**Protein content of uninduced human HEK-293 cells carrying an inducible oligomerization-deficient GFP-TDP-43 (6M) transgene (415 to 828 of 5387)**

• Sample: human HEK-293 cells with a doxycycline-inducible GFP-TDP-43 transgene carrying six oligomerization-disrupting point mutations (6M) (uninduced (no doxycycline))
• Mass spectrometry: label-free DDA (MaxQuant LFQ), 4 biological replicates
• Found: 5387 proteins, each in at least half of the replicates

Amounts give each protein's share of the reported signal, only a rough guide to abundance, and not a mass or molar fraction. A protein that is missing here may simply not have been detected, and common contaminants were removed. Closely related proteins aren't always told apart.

415. UBA2: 0.045%
416. MCM5: 0.045%
417. PCMT1: 0.045%
418. SFXN1: 0.045%
419. PSMD1: 0.045%
420. NAMPT: 0.045%
421. EIF2S1: 0.045%
422. TNPO1: 0.045%
423. STOML2: 0.045%
424. TUBB2B: 0.045%
425. ADAR: 0.045%
426. ILF2: 0.045%
427. PFAS: 0.045%
428. CLIC1: 0.044%
429. GOT1: 0.044%
430. CAPZB: 0.044%
431. RSL1D1: 0.044%
432. UBE2M: 0.044%
433. DUT: 0.044%
434. MAT2A: 0.043%
435. RPS7: 0.043%
436. COX5B: 0.043%
437. MAP1B: 0.043%
438. PSMD2: 0.043%
439. CBX3: 0.043%
440. HNRNPAB: 0.043%
441. FBL: 0.043%
442. MYBBP1A: 0.043%
443. U2AF1: 0.043%
444. XPO1: 0.043%
445. AHNAK: 0.043%
446. MCM7: 0.043%
447. SNU13: 0.043%
448. PDCD5: 0.042%
449. PSMA1: 0.042%
450. CKAP5: 0.042%
451. FEN1: 0.042%
452. ASNS: 0.042%
453. SRRM2: 0.042%
454. SMC4: 0.042%
455. AKAP12: 0.042%
456. EPB41L2: 0.042%
457. ACTA1/ACTC1/ACTG2/…: 0.042%
458. SON: 0.042%
459. DDB1: 0.042%
460. MEX3D: 0.041%
461. HYOU1: 0.041%
462. HADHA: 0.041%
463. RPL34: 0.041%
464. PUF60: 0.041%
465. HK1: 0.041%
466. CBR1: 0.041%
467. RAB11B: 0.041%
468. ADSS2: 0.041%
469. GTPBP4: 0.041%
470. ABCE1: 0.041%
471. MCM6: 0.041%
472. HMGB1/HMGB1P1: 0.04%
473. MAP4: 0.04%
474. TPM4: 0.04%
475. ACTR3: 0.039%
476. EIF4A3: 0.039%
477. SNRNP70: 0.039%
478. FKBP3: 0.039%
479. CCAR2: 0.039%
480. COX4I1: 0.039%
481. ERP29: 0.039%
482. HARS1: 0.039%
483. BTF3: 0.038%
484. UBAP2L: 0.038%
485. RPL14: 0.038%
486. RPA3: 0.038%
487. NAA15: 0.038%
488. FUBP3: 0.038%
489. YWHAG: 0.038%
490. SARNP: 0.038%
491. CTTN: 0.038%
492. BOLA2: 0.038%
493. ANP32B: 0.038%
494. DHX15: 0.038%
495. ESD: 0.038%
496. QARS1: 0.038%
497. PRRC2C: 0.037%
498. EIF1/EIF1B: 0.037%
499. TFAM: 0.037%
500. BCAP31: 0.037%
501. EIF3E: 0.037%
502. EEA1: 0.037%
503. GSR: 0.037%
504. UBE2V1: 0.037%
505. ATP1B3: 0.037%
506. TBCE: 0.037%
507. MTPN: 0.037%
508. RNH1: 0.037%
509. SUGT1: 0.036%
510. RDX: 0.036%
511. ELAVL1: 0.036%
512. EIF3D: 0.036%
513. DSP: 0.036%
514. YWHAH: 0.036%
515. API5: 0.036%
516. SRP14: 0.036%
517. RCN2: 0.036%
518. MAPRE1: 0.036%
519. ADSL: 0.036%
520. CBX5: 0.036%
521. MT-CO2: 0.036%
522. USP5: 0.036%
523. RAB7A: 0.036%
524. ACAT2: 0.036%
525. RCC1: 0.035%
526. LBR: 0.035%
527. PSME1: 0.035%
528. DPYSL3: 0.035%
529. AIMP1: 0.035%
530. KARS1: 0.035%
531. XRN2: 0.035%
532. MYL12A/MYL12B/MYL9: 0.035%
533. CSNK2A1/CSNK2A3: 0.035%
534. RBM8A: 0.035%
535. CDC37: 0.035%
536. DEK: 0.035%
537. DNMT1: 0.035%
538. MCM2: 0.035%
539. RBM4: 0.035%
540. MARCKS: 0.034%
541. FTSJ3: 0.034%
542. HSPA6/HSPA7: 0.034%
543. CHORDC1: 0.034%
544. RPL21: 0.034%
545. HNRNPH3: 0.034%
546. NUDT5: 0.034%
547. ECHS1: 0.034%
548. VRK1: 0.034%
549. PSMD3: 0.034%
550. COPB1: 0.033%
551. RRBP1: 0.033%
552. ARF1/ARF3: 0.033%
553. BUB3: 0.033%
554. WDR47: 0.033%
555. TPT1: 0.033%
556. LAP3: 0.033%
557. PYGL: 0.033%
558. ALDH7A1: 0.033%
559. RRP1B: 0.033%
560. EIF2S2: 0.033%
561. PSIP1: 0.032%
562. CTNNA1: 0.032%
563. DST: 0.032%
564. IGF2BP3: 0.032%
565. TTLL12: 0.032%
566. KLC1: 0.032%
567. EWSR1: 0.032%
568. RPLP1: 0.032%
569. XPNPEP1: 0.032%
570. VBP1: 0.032%
571. SMARCA5: 0.032%
572. WDR77: 0.031%
573. WDR1: 0.031%
574. DKC1: 0.031%
575. eGFP_TDP_43_WT: 0.031%
576. CORO1C: 0.031%
577. FUS: 0.031%
578. ETFB: 0.031%
579. PGM1: 0.031%
580. BASP1: 0.031%
581. BCLAF1: 0.031%
582. SLK: 0.031%
583. UPF1: 0.031%
584. CNBP: 0.031%
585. PNN: 0.031%
586. LETM1: 0.031%
587. EIF4H: 0.031%
588. SMS: 0.031%
589. PSMB1: 0.031%
590. STAU1: 0.031%
591. DDX6: 0.031%
592. RAD50: 0.03%
593. ATP5PB: 0.03%
594. ETF1: 0.03%
595. GARS1: 0.03%
596. FSCN1: 0.03%
597. SRP54: 0.03%
598. NUP93: 0.03%
599. RTRAF: 0.03%
600. SAE1: 0.03%
601. DCTN1: 0.03%
602. BSG: 0.03%
603. FDPS: 0.03%
604. UBE2L3: 0.03%
605. FABP5: 0.03%
606. PPP2R2A: 0.03%
607. IDH3A: 0.03%
608. TOMM70: 0.03%
609. PSMA6: 0.03%
610. ANXA11: 0.029%
611. ACIN1: 0.029%
612. S100A11: 0.029%
613. PSAT1: 0.029%
614. SKP1: 0.029%
615. UQCRC2: 0.029%
616. FKBP1A: 0.029%
617. ELOC: 0.029%
618. DDAH1: 0.029%
619. DDOST: 0.029%
620. COPB2: 0.029%
621. SRSF7: 0.029%
622. PSMB7: 0.029%
623. TXNDC12: 0.029%
624. GSTP1: 0.028%
625. CCDC124: 0.028%
626. MARCKSL1: 0.028%
627. MACF1: 0.028%
628. CDC42: 0.028%
629. SUPT5H: 0.028%
630. HSPA4L: 0.028%
631. RBM39: 0.028%
632. PPM1G: 0.028%
633. PLXNA1: 0.028%
634. TPP2: 0.028%
635. HSD17B10: 0.028%
636. CACYBP: 0.028%
637. COPS4: 0.028%
638. HMGB2: 0.028%
639. ATXN2L: 0.028%
640. WARS1: 0.028%
641. CKMT1A: 0.028%
642. MTDH: 0.027%
643. EIF4G2: 0.027%
644. CCAR1: 0.027%
645. FH: 0.027%
646. TCERG1: 0.027%
647. TXLNA: 0.027%
648. RPS15: 0.027%
649. TMX1: 0.027%
650. ACTN1: 0.027%
651. IARS2: 0.027%
652. DIAPH1: 0.027%
653. CNPY2: 0.027%
654. PSMB5: 0.027%
655. PPP2CB: 0.027%
656. AKR1B1: 0.026%
657. RCC2: 0.026%
658. AHSA1: 0.026%
659. USP14: 0.026%
660. EIF3J: 0.026%
661. ATP5PO: 0.026%
662. NMT1: 0.026%
663. SARS1: 0.026%
664. KIF11: 0.026%
665. ACTR1A: 0.026%
666. HNRNPUL2: 0.026%
667. NUCKS1: 0.026%
668. EIF5: 0.026%
669. SEPTIN2: 0.026%
670. CHERP: 0.026%
671. SLC25A3: 0.026%
672. HCFC1: 0.026%
673. SLC1A5: 0.026%
674. PRPS1: 0.026%
675. PTPN11: 0.026%
676. AP1B1: 0.026%
677. ATAD3A: 0.026%
678. ZFR: 0.026%
679. ARCN1: 0.026%
680. IDE: 0.026%
681. PSMD4: 0.026%
682. HNRNPUL1: 0.026%
683. PRPF6: 0.026%
684. MSH6: 0.025%
685. GLOD4: 0.025%
686. SLC3A2: 0.025%
687. PDLIM1: 0.025%
688. NSF: 0.025%
689. PAK2: 0.025%
690. PIN4: 0.025%
691. HSD17B4: 0.025%
692. THRAP3: 0.025%
693. PSMD6: 0.025%
694. EIF5B: 0.025%
695. EIF3H: 0.025%
696. TFRC: 0.025%
697. PSMD13: 0.025%
698. HUWE1: 0.025%
699. VAPA: 0.025%
700. PITRM1: 0.025%
701. CNDP2: 0.025%
702. LASP1: 0.025%
703. WDR12: 0.025%
704. ME2: 0.025%
705. DDX18: 0.025%
706. UBE2I: 0.025%
707. PPP1CC: 0.025%
708. U2SURP: 0.025%
709. TES: 0.025%
710. ELOB: 0.025%
711. CPNE3: 0.025%
712. RPA2: 0.024%
713. DRG1: 0.024%
714. PDS5A: 0.024%
715. DDX27: 0.024%
716. ACSL3: 0.024%
717. PLEC: 0.024%
718. ACTR2: 0.024%
719. GOLGB1: 0.024%
720. HEXB: 0.024%
721. LMAN2: 0.024%
722. ISYNA1: 0.024%
723. GNB1: 0.024%
724. SNRPD2: 0.024%
725. FHL1: 0.024%
726. SNRPA1: 0.024%
727. MTREX: 0.024%
728. DDT/DDTL: 0.024%
729. PRPF40A: 0.024%
730. PSMD7: 0.024%
731. RPL18A: 0.024%
732. ACAA2: 0.024%
733. CNOT1: 0.023%
734. PFDN5: 0.023%
735. PARN: 0.023%
736. RRP12: 0.023%
737. PTMA: 0.023%
738. GTF2I: 0.023%
739. SNAPC4: 0.023%
740. GNL3: 0.023%
741. NARS1: 0.023%
742. SEPHS1: 0.023%
743. NCAPD2: 0.023%
744. VAPB: 0.023%
745. SRSF11: 0.023%
746. EIF4B: 0.023%
747. CIRBP: 0.023%
748. SPAG9: 0.023%
749. RAB1A: 0.023%
750. DNM1L: 0.023%
751. ESYT1: 0.023%
752. PFDN2: 0.023%
753. MRPL12: 0.023%
754. FAU: 0.023%
755. PSMB2: 0.023%
756. BAZ1B: 0.023%
757. RPS15A: 0.023%
758. NUFIP2: 0.023%
759. RRM1: 0.022%
760. HSP90AB2P: 0.022%
761. AGPS: 0.022%
762. SERPINH1: 0.022%
763. TPM3: 0.022%
764. EPB41L3: 0.022%
765. CSNK2B: 0.022%
766. SEC13: 0.022%
767. ALDH1A2: 0.022%
768. YBX3: 0.022%
769. EIF3K: 0.022%
770. KPNA6: 0.022%
771. SDHA: 0.022%
772. MSH2: 0.022%
773. DTYMK: 0.022%
774. BZW1: 0.022%
775. VPS35: 0.022%
776. LRRC47: 0.022%
777. BCAS2: 0.022%
778. DHX30: 0.022%
779. VAT1: 0.022%
780. HADHB: 0.022%
781. CLINT1: 0.022%
782. EDC4: 0.022%
783. GDI1: 0.022%
784. CYB5R3: 0.022%
785. MDC1: 0.022%
786. NDUFS1: 0.022%
787. STK26: 0.022%
788. GRSF1: 0.022%
789. RBM14: 0.022%
790. RYR3: 0.022%
791. PSPC1: 0.022%
792. MSN: 0.022%
793. SUPT6H: 0.021%
794. NUCB2: 0.021%
795. COPS3: 0.021%
796. FARSA: 0.021%
797. BTF3L4: 0.021%
798. RPL22: 0.021%
799. RAI14: 0.021%
800. EDF1: 0.021%
801. PFDN6: 0.021%
802. DNAJA2: 0.021%
803. CISD2: 0.021%
804. TXNDC17: 0.021%
805. ALDH2: 0.021%
806. RNPS1: 0.021%
807. RAE1: 0.021%
808. STUB1: 0.021%
809. SNX6: 0.021%
810. SNX2: 0.021%
811. EIF3F: 0.021%
812. MAPK1: 0.021%
813. SCP2: 0.021%
814. TPD52L2: 0.021%
815. NAT10: 0.021%
816. ACTL6A: 0.021%
817. LIG3: 0.021%
818. TMED10: 0.021%
819. LMNB2: 0.021%
820. ATP5PF: 0.021%
821. UBTF: 0.021%
822. BANF1: 0.021%
823. NUP155: 0.021%
824. ISOC1: 0.02%
825. TOP2B: 0.02%
826. NENF: 0.02%
827. ENSA: 0.02%
828. DLAT: 0.02%